== ycaC-I, Hydrolase, Pseudomonas putida ==

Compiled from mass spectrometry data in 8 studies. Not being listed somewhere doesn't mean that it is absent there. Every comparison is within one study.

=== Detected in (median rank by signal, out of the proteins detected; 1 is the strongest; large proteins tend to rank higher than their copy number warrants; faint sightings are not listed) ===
- cultured cells — rank 450 of 2100 (7 studies, 360 to 770)

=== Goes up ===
- CRISPRi PP_0813+PP_0814+PP_0815 vs control strain, in Pseudomonas putida KT2440 CRISPRi strains engineered for isoprenol production: 5.3x (n=3)
- acetate vs glucose as sole carbon source, in rhamnolipid-producing Pseudomonas putida JAG1 (KT2440 derivative) cells grown in M9 mineral medium: 1.5x (n=5)

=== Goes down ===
- L-malate added to D-alanine vs D-alanine alone, in engineered Pseudomonas putida KT2440 strain grown in M9 minimal medium: 2.6x (n=3)
- isoprenol vs no isoprenol, in Pseudomonas putida KT2440 strain HGL0640 cultured in M9 glucose medium: 13x (n=3)
- CRISPRi PP_0751+PP_1317 vs control strain, in Pseudomonas putida KT2440 CRISPRi strains engineered for isoprenol production: quantified only in control (n=3)
- CRISPRi PP_0751+PP_2136 vs control strain, in Pseudomonas putida KT2440 CRISPRi strains engineered for isoprenol production: quantified only in control (n=3)